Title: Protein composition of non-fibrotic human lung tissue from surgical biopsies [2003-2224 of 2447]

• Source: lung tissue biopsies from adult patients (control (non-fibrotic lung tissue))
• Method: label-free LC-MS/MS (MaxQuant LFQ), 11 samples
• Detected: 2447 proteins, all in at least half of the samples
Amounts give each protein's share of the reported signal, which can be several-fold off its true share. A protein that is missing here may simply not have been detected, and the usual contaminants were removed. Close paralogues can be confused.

2003. RTCA (RNA 3'-terminal phosphate cyclase) [16 ppm]
2004. WNK1 (Serine/threonine-protein kinase WNK1) [16 ppm]
2005. NAGA (Alpha-N-acetylgalactosaminidase) [16 ppm, found in 8 of 11]
2006. TPD52 (Tumor protein D52) [16 ppm, found in 10 of 11]
2007. NFKB1 (Nuclear factor NF-kappa-B p105 subunit) [16 ppm, found in 9 of 11]
2008. DTNA/DTNB (Dystrobrevin alpha) [16 ppm, found in 9 of 11]
2009. SKIC2 (Superkiller complex protein 2) [15 ppm, found in 9 of 11]
2010. PPP3CA (Protein phosphatase 3 catalytic subunit alpha) [15 ppm, found in 9 of 11]
2011. RECK (Reversion-inducing cysteine-rich protein with Kazal motifs) [15 ppm]
2012. GIT2 (ARF GTPase-activating protein GIT2) [15 ppm, found in 10 of 11]
2013. SNRPE (Small nuclear ribonucleoprotein E) [15 ppm, found in 9 of 11]
2014. STK4 (Serine/threonine-protein kinase 4) [15 ppm, found in 8 of 11]
2015. KPNA3 (Importin subunit alpha-4) [15 ppm, found in 9 of 11]
2016. HLA-DPA1 (HLA class II histocompatibility antigen, DP alpha 1 chain) [15 ppm, found in 7 of 11]
2017. PPP1R12C (Protein phosphatase 1 regulatory subunit 12C) [15 ppm]
2018. ACTL6A (Actin-like protein 6A) [15 ppm, found in 10 of 11]
2019. MICOS13 (MICOS complex subunit MIC13) [15 ppm]
2020. USP10 (Ubiquitin carboxyl-terminal hydrolase 10) [15 ppm, found in 7 of 11]
2021. STXBP2 (Syntaxin-binding protein 2) [15 ppm, found in 10 of 11]
2022. SERPINA6 (Corticosteroid-binding globulin) [15 ppm, found in 8 of 11]
2023. PRKCD (Protein kinase C delta type) [15 ppm, found in 7 of 11]
2024. IPO7 (Importin-7) [15 ppm, found in 10 of 11]
2025. SON (Protein SON) [15 ppm, found in 9 of 11]
2026. NPLOC4 (Nuclear protein localization protein 4 homolog) [15 ppm]
2027. OSBP (Oxysterol-binding protein 1) [15 ppm, found in 8 of 11]
2028. ZNF512 (Zinc finger protein 512) [15 ppm]
2029. SCRIB (Protein scribble homolog) [15 ppm]
2030. EIF4E (Eukaryotic translation initiation factor 4E) [15 ppm, found in 9 of 11]
2031. ARHGEF6 (Rho guanine nucleotide exchange factor 6) [14 ppm]
2032. STK24 (Serine/threonine-protein kinase 24) [14 ppm, found in 8 of 11]
2033. C1RL (Complement C1r subcomponent-like protein) [14 ppm, found in 7 of 11]
2034. CRTAC1 (Cartilage acidic protein 1) [14 ppm, found in 9 of 11]
2035. SFXN1 (Sideroflexin-1) [14 ppm]
2036. ALOX5AP (Arachidonate 5-lipoxygenase-activating protein) [14 ppm, found in 7 of 11]
2037. RARRES2 (Retinoic acid receptor responder protein 2) [14 ppm, found in 9 of 11]
2038. ANK3 (Ankyrin-3) [14 ppm]
2039. VTI1B (Vesicle transport through interaction with t-SNAREs homolog 1B) [14 ppm, found in 7 of 11]
2040. FBP2 (Fructose-1,6-bisphosphatase isozyme 2) [14 ppm, found in 8 of 11]
2041. ALDH5A1 (Succinate-semialdehyde dehydrogenase, mitochondrial) [14 ppm, found in 10 of 11]
2042. SCN7A (Sodium channel protein type 7 subunit alpha) [14 ppm, found in 10 of 11]
2043. PSIP1 (PC4 and SFRS1-interacting protein) [14 ppm]
2044. SSRP1 (FACT complex subunit SSRP1) [14 ppm, found in 8 of 11]
2045. MCCC2 (Methylcrotonoyl-CoA carboxylase beta chain, mitochondrial) [14 ppm, found in 7 of 11]
2046. PAXX (Protein PAXX) [14 ppm, found in 8 of 11]
2047. GNL1 (Guanine nucleotide-binding protein-like 1) [14 ppm, found in 9 of 11]
2048. NSUN2 (RNA cytosine C(5)-methyltransferase NSUN2) [14 ppm]
2049. MAGT1 (Dolichyl-diphosphooligosaccharide--protein glycosyltransferase subunit MAGT1) [14 ppm, found in 6 of 11]
2050. NDUFB9 (NADH dehydrogenase [ubiquinone] 1 beta subcomplex subunit 9) [14 ppm, found in 9 of 11]
2051. SMARCA2/SMARCA4 (SWI/SNF-related matrix-associated actin-dependent regulator of chromatin subfamily A member 2) [14 ppm, found in 10 of 11]
2052. NPEPL1 (Probable aminopeptidase NPEPL1) [14 ppm]
2053. ARF5 (ADP-ribosylation factor 5) [14 ppm, found in 7 of 11]
2054. CGNL1 (Cingulin-like protein 1) [14 ppm, found in 10 of 11]
2055. OGFR (Opioid growth factor receptor) [14 ppm, found in 9 of 11]
2056. PTRHD1 (Putative peptidyl-tRNA hydrolase PTRHD1) [14 ppm]
2057. SIPA1 (Signal-induced proliferation-associated protein 1) [14 ppm, found in 8 of 11]
2058. HINT3 (Adenosine 5'-monophosphoramidase HINT3) [14 ppm]
2059. NDUFB10 (NADH dehydrogenase [ubiquinone] 1 beta subcomplex subunit 10) [14 ppm, found in 7 of 11]
2060. GCA (Grancalcin) [14 ppm, found in 10 of 11]
2061. LACTB (Serine beta-lactamase-like protein LACTB, mitochondrial) [14 ppm, found in 10 of 11]
2062. MCU (Calcium uniporter protein, mitochondrial) [14 ppm]
2063. SLIRP (SRA stem-loop-interacting RNA-binding protein, mitochondrial) [14 ppm, found in 8 of 11]
2064. FAHD1 (Oxaloacetate tautomerase FAHD1, mitochondrial) [14 ppm]
2065. PGLYRP1 (Peptidoglycan recognition protein 1) [14 ppm, found in 7 of 11]
2066. PLCD1 (1-phosphatidylinositol 4,5-bisphosphate phosphodiesterase delta-1) [14 ppm, found in 8 of 11]
2067. ZNF22 (Zinc finger protein 22) [13 ppm, found in 9 of 11]
2068. CYBA (Cytochrome b-245 light chain) [13 ppm, found in 6 of 11]
2069. SF3B5 (Splicing factor 3B subunit 5) [13 ppm, found in 7 of 11]
2070. ZC3HAV1 (Zinc finger CCCH-type antiviral protein 1) [13 ppm, found in 10 of 11]
2071. PON2 (Serum paraoxonase/arylesterase 2) [13 ppm, found in 7 of 11]
2072. HLA-E (HLA class I histocompatibility antigen, alpha chain E) [13 ppm, found in 9 of 11]
2073. PCCA (Propionyl-CoA carboxylase alpha chain, mitochondrial) [13 ppm, found in 7 of 11]
2074. NDUFB4 (NADH dehydrogenase [ubiquinone] 1 beta subcomplex subunit 4) [13 ppm, found in 9 of 11]
2075. KPNA6 (Importin subunit alpha-7) [13 ppm, found in 10 of 11]
2076. NDUFS2 (NADH dehydrogenase [ubiquinone] iron-sulfur protein 2, mitochondrial) [13 ppm, found in 6 of 11]
2077. NFIX (Nuclear factor 1 X-type) [13 ppm, found in 7 of 11]
2078. SPARC (SPARC) [13 ppm, found in 10 of 11]
2079. PBXIP1 (Pre-B-cell leukemia transcription factor-interacting protein 1) [13 ppm, found in 8 of 11]
2080. RBM4/RBM4B (RNA-binding protein 4) [13 ppm, found in 10 of 11]
2081. PLVAP (Plasmalemma vesicle-associated protein) [13 ppm, found in 7 of 11]
2082. SNX18 (Sorting nexin-18) [13 ppm]
2083. FAM114A1 (Protein NOXP20) [13 ppm, found in 8 of 11]
2084. CADM1 (Cell adhesion molecule 1) [13 ppm, found in 8 of 11]
2085. ZC3H4 (Zinc finger CCCH domain-containing protein 4) [13 ppm]
2086. SEC11A/SEC11B (Signal peptidase complex catalytic subunit SEC11A) [13 ppm, found in 7 of 11]
2087. CHD4 (Chromodomain-helicase-DNA-binding protein 4) [13 ppm, found in 8 of 11]
2088. RBM39 (RNA-binding protein 39) [13 ppm, found in 7 of 11]
2089. SELENOF (Selenoprotein F) [13 ppm]
2090. DLG1 (Disks large homolog 1) [13 ppm, found in 8 of 11]
2091. MAPK14 (Mitogen-activated protein kinase 14) [13 ppm, found in 10 of 11]
2092. NDUFS3 (NADH dehydrogenase [ubiquinone] iron-sulfur protein 3, mitochondrial) [13 ppm, found in 10 of 11]
2093. AIMP2 (Aminoacyl tRNA synthase complex-interacting multifunctional protein 2) [13 ppm, found in 9 of 11]
2094. NOSTRIN (Nostrin) [12 ppm, found in 9 of 11]
2095. STXBP3 (Syntaxin-binding protein 3) [12 ppm]
2096. MLEC (Malectin) [12 ppm, found in 6 of 11]
2097. NT5C (5'(3')-deoxyribonucleotidase, cytosolic type) [12 ppm]
2098. LSM7 (U6 snRNA-associated Sm-like protein LSm7) [12 ppm, found in 10 of 11]
2099. RBBP9 (Serine hydrolase RBBP9) [12 ppm, found in 6 of 11]
2100. SH3BGRL2 (SH3 domain-binding glutamic acid-rich-like protein 2) [12 ppm, found in 8 of 11]
2101. RELA (Transcription factor p65) [12 ppm, found in 9 of 11]
2102. NDUFA13 (NADH dehydrogenase [ubiquinone] 1 alpha subcomplex subunit 13) [12 ppm, found in 10 of 11]
2103. TXN2 (Thioredoxin, mitochondrial) [12 ppm, found in 6 of 11]
2104. TGOLN2 (Trans-Golgi network integral membrane protein 2) [12 ppm]
2105. SRSF11 (Serine/arginine-rich splicing factor 11) [12 ppm, found in 9 of 11]
2106. DDRGK1 (DDRGK domain-containing protein 1) [12 ppm]
2107. WBP11 (WW domain-binding protein 11) [12 ppm, found in 6 of 11]
2108. NUBP2 (Cytosolic Fe-S cluster assembly factor NUBP2) [12 ppm]
2109. SURF4 (Surfeit locus protein 4) [12 ppm]
2110. BORCS6 (BLOC-1-related complex subunit 6) [12 ppm]
2111. EIF3J (Eukaryotic translation initiation factor 3 subunit J) [12 ppm, found in 8 of 11]
2112. PITRM1 (Presequence protease, mitochondrial) [12 ppm, found in 7 of 11]
2113. PRPSAP1 (Phosphoribosyl pyrophosphate synthase-associated protein 1) [12 ppm, found in 10 of 11]
2114. TRMT112 (Multifunctional methyltransferase subunit TRM112-like protein) [12 ppm, found in 9 of 11]
2115. API5 (Apoptosis inhibitor 5) [12 ppm, found in 8 of 11]
2116. NT5DC1 (5'-nucleotidase domain-containing protein 1) [12 ppm]
2117. GALT (Galactose-1-phosphate uridylyltransferase) [12 ppm, found in 10 of 11]
2118. SRPRA (Signal recognition particle receptor subunit alpha) [12 ppm, found in 7 of 11]
2119. UBA7 (Ubiquitin-like modifier-activating enzyme 7) [12 ppm]
2120. CUL3 (Cullin-3) [12 ppm, found in 7 of 11]
2121. TMEM30A (Cell cycle control protein 50A) [12 ppm, found in 7 of 11]
2122. RPA2 (Replication protein A 32 kDa subunit) [12 ppm, found in 8 of 11]
2123. SERPINA7 (Thyroxine-binding globulin) [12 ppm]
2124. IGF2R (Cation-independent mannose-6-phosphate receptor) [12 ppm, found in 9 of 11]
2125. CHP1 (Calcineurin B homologous protein 1) [12 ppm, found in 6 of 11]
2126. TMOD2 (Tropomodulin-2) [12 ppm, found in 8 of 11]
2127. ANPEP (Aminopeptidase N) [12 ppm, found in 7 of 11]
2128. P4HA1 (Prolyl 4-hydroxylase subunit alpha-1) [12 ppm, found in 7 of 11]
2129. DAB2 (Disabled homolog 2) [12 ppm, found in 8 of 11]
2130. MRE11 (Double-strand break repair protein MRE11) [12 ppm, found in 10 of 11]
2131. CKAP5 (Cytoskeleton-associated protein 5) [12 ppm]
2132. SEC61A1 (Protein transport protein Sec61 subunit alpha isoform 1) [11 ppm, found in 7 of 11]
2133. IGHD (Immunoglobulin heavy constant delta) [11 ppm, found in 6 of 11]
2134. BAG6 (Large proline-rich protein BAG6) [11 ppm, found in 10 of 11]
2135. UBXN1 (UBX domain-containing protein 1) [11 ppm, found in 8 of 11]
2136. AGO2 (Protein argonaute-2) [11 ppm, found in 9 of 11]
2137. SMU1 (WD40 repeat-containing protein SMU1) [11 ppm, found in 10 of 11]
2138. ISOC1 (Isochorismatase domain-containing protein 1) [11 ppm, found in 10 of 11]
2139. GNS (N-acetylglucosamine-6-sulfatase) [11 ppm, found in 8 of 11]
2140. DNPH1 (5-hydroxymethyl-dUMP N-hydrolase) [11 ppm, found in 6 of 11]
2141. PPIL3 (Peptidyl-prolyl cis-trans isomerase-like 3) [11 ppm, found in 8 of 11]
2142. CYP27A1 (Sterol 26-hydroxylase, mitochondrial) [11 ppm, found in 8 of 11]
2143. ARPIN (Arpin) [11 ppm, found in 6 of 11]
2144. S100A16 (Protein S100-A16) [11 ppm, found in 7 of 11]
2145. EXOC2 (Exocyst complex component 2) [11 ppm]
2146. PTER (N-acetyltaurine hydrolase) [11 ppm, found in 8 of 11]
2147. CRLF3 (Cytokine receptor-like factor 3) [11 ppm, found in 7 of 11]
2148. ARHGAP31 (Rho GTPase-activating protein 31) [11 ppm, found in 8 of 11]
2149. ERLIN1 (Erlin-1) [11 ppm, found in 10 of 11]
2150. RNASE3 (Eosinophil cationic protein) [11 ppm, found in 7 of 11]
2151. TIAL1 (Nucleolysin TIAR) [11 ppm, found in 8 of 11]
2152. MRI1 (Methylthioribose-1-phosphate isomerase) [11 ppm, found in 9 of 11]
2153. RNPS1 (RNA-binding protein with serine-rich domain 1) [11 ppm, found in 7 of 11]
2154. EMILIN2 (EMILIN-2) [11 ppm, found in 6 of 11]
2155. METAP2 (Methionine aminopeptidase 2) [11 ppm, found in 8 of 11]
2156. TM9SF3 (Transmembrane 9 superfamily member 3) [11 ppm, found in 9 of 11]
2157. UBXN4 (UBX domain-containing protein 4) [11 ppm]
2158. PUDP (Pseudouridine-5'-phosphatase) [11 ppm, found in 9 of 11]
2159. MMUT (Methylmalonyl-CoA mutase, mitochondrial) [11 ppm, found in 9 of 11]
2160. KIF13A (Kinesin-like protein KIF13A) [11 ppm, found in 8 of 11]
2161. GGT5 (Glutathione hydrolase 5 proenzyme) [11 ppm, found in 10 of 11]
2162. ATAD3A (ATPase family AAA domain-containing protein 3A) [11 ppm, found in 8 of 11]
2163. ALDH3B1 (Aldehyde dehydrogenase family 3 member B1) [11 ppm]
2164. PMPCB (Mitochondrial-processing peptidase subunit beta) [11 ppm, found in 8 of 11]
2165. GNG10 (Guanine nucleotide-binding protein G(I)/G(S)/G(O) subunit gamma-10) [11 ppm, found in 6 of 11]
2166. TOMM22 (Mitochondrial import receptor subunit TOM22 homolog) [11 ppm, found in 9 of 11]
2167. ITGB4 (Integrin beta-4) [11 ppm, found in 10 of 11]
2168. FCGRT (IgG receptor FcRn large subunit p51) [11 ppm, found in 9 of 11]
2169. CPM (Carboxypeptidase M) [10 ppm, found in 9 of 11]
2170. ETFDH (Electron transfer flavoprotein-ubiquinone oxidoreductase, mitochondrial) [10 ppm, found in 8 of 11]
2171. BAG2 (BAG family molecular chaperone regulator 2) [10 ppm, found in 7 of 11]
2172. EXOC7 (Exocyst complex component 7) [10 ppm, found in 8 of 11]
2173. ORM2 (Alpha-1-acid glycoprotein 2) [10 ppm, found in 8 of 11]
2174. HBM (Hemoglobin subunit mu) [10 ppm, found in 6 of 11]
2175. RCC2 (Protein RCC2) [10 ppm, found in 6 of 11]
2176. DOCK9 (Dedicator of cytokinesis protein 9) [10 ppm, found in 7 of 11]
2177. FDX1 (Adrenodoxin, mitochondrial) [10 ppm, found in 7 of 11]
2178. MTOR (Serine/threonine-protein kinase mTOR) [10 ppm, found in 6 of 11]
2179. ABRACL (Costars family protein ABRACL) [10 ppm, found in 7 of 11]
2180. PPP1R9B (Neurabin-2) [10 ppm, found in 7 of 11]
2181. SSR1 (Translocon-associated protein subunit alpha) [10 ppm, found in 9 of 11]
2182. MUC5B (Mucin-5B) [10 ppm, found in 7 of 11]
2183. LBP (Lipopolysaccharide-binding protein) [10 ppm, found in 9 of 11]
2184. CPNE2 (Copine-2) [10 ppm]
2185. EPCAM (Epithelial cell adhesion molecule) [10 ppm, found in 8 of 11]
2186. NMT1 (Glycylpeptide N-tetradecanoyltransferase 1) [10 ppm, found in 8 of 11]
2187. GGH (Gamma-glutamyl hydrolase) [10 ppm, found in 7 of 11]
2188. PPP1R18 (Phostensin) [10 ppm, found in 7 of 11]
2189. HPCAL1/HPCA (Hippocalcin-like protein 1) [10 ppm, found in 8 of 11]
2190. IPO9 (Importin-9) [10 ppm]
2191. EML3 (Echinoderm microtubule-associated protein-like 3) [10 ppm, found in 8 of 11]
2192. PSAP (Prosaposin) [10 ppm, found in 10 of 11]
2193. MAPRE2 (Microtubule-associated protein RP/EB family member 2) [9.9 ppm, found in 7 of 11]
2194. CSNK2A1/CSNK2A3 (Casein kinase II subunit alpha) [9.9 ppm, found in 7 of 11]
2195. VAC14 (Protein VAC14 homolog) [9.9 ppm, found in 8 of 11]
2196. OPTN (Optineurin) [9.9 ppm, found in 7 of 11]
2197. ABHD10 (Palmitoyl-protein thioesterase ABHD10, mitochondrial) [9.9 ppm, found in 6 of 11]
2198. GMPS (GMP synthase [glutamine-hydrolyzing]) [9.9 ppm, found in 10 of 11]
2199. RPIA (Ribose-5-phosphate isomerase) [9.9 ppm, found in 10 of 11]
2200. TBL2 (Transducin beta-like protein 2) [9.9 ppm, found in 8 of 11]
2201. DPYD (Dihydropyrimidine dehydrogenase [NADP(+)]) [9.9 ppm, found in 8 of 11]
2202. TRAPPC3 (Trafficking protein particle complex subunit 3) [9.8 ppm, found in 7 of 11]
2203. CAP2 (Adenylyl cyclase-associated protein 2) [9.8 ppm, found in 9 of 11]
2204. PLOD3 (Multifunctional procollagen lysine hydroxylase and glycosyltransferase LH3) [9.8 ppm, found in 6 of 11]
2205. ABRAXAS2 (BRISC complex subunit Abraxas 2) [9.7 ppm, found in 8 of 11]
2206. ATG3 (Ubiquitin-like-conjugating enzyme ATG3) [9.7 ppm, found in 10 of 11]
2207. PTX3 (Pentraxin-related protein PTX3) [9.7 ppm, found in 8 of 11]
2208. HSPB8 (Heat shock protein beta-8) [9.7 ppm, found in 6 of 11]
2209. LNPEP (Leucyl-cystinyl aminopeptidase) [9.7 ppm, found in 8 of 11]
2210. GALE (UDP-glucose 4-epimerase) [9.6 ppm]
2211. NAPG (Gamma-soluble NSF attachment protein) [9.6 ppm, found in 9 of 11]
2212. SNW1 (SNW domain-containing protein 1) [9.6 ppm, found in 9 of 11]
2213. ATP6V1D (V-type proton ATPase subunit D) [9.5 ppm, found in 7 of 11]
2214. PRKCI (Protein kinase C iota type) [9.5 ppm, found in 9 of 11]
2215. ATRN (Attractin) [9.5 ppm, found in 8 of 11]
2216. GIMAP8 (GTPase IMAP family member 8) [9.4 ppm, found in 8 of 11]
2217. UBA5 (Ubiquitin-like modifier-activating enzyme 5) [9.4 ppm, found in 8 of 11]
2218. CHMP5 (Charged multivesicular body protein 5) [9.4 ppm, found in 7 of 11]
2219. EMC2 (ER membrane protein complex subunit 2) [9.4 ppm, found in 9 of 11]
2220. RPRD1B (Regulation of nuclear pre-mRNA domain-containing protein 1B) [9.4 ppm, found in 8 of 11]
2221. UNK (RING finger protein unkempt homolog) [9.4 ppm, found in 6 of 11]
2222. PRKAR2B (cAMP-dependent protein kinase type II-beta regulatory subunit) [9.4 ppm]
2223. BCKDHA (2-oxoisovalerate dehydrogenase subunit alpha, mitochondrial) [9.3 ppm, found in 8 of 11]
2224. LRRC57 (Leucine-rich repeat-containing protein 57) [9.3 ppm, found in 9 of 11]